## ARSB ARSB protein, Bos taurus

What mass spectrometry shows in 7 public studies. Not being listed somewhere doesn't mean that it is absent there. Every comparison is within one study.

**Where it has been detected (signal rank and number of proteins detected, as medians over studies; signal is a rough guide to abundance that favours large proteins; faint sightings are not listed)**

- myoblasts [rank 1100 of 4800 (1 study)]
- endometrial epithelial cells [rank 710 of 1700 (1 study)]
- granulosa cells [rank 1700 of 4100 (1 study)]
- kidney [rank 2400 of 5200 (1 study)]
- rumen epithelium [rank 1800 of 3000 (1 study)]
- arcuate nucleus [rank 3000 of 4300 (1 study)]

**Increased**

- corpus luteum of German Fleckvieh dairy cows; estrous cycle day >18 vs day 13-17 (regression): 4.3-fold (n=8)
- primary bovine myoblast lines derived from skeletal muscle and expanded in culture; conventional differentiation medium vs undifferentiated myoblasts in myoblast medium: 1.6-fold (n=2)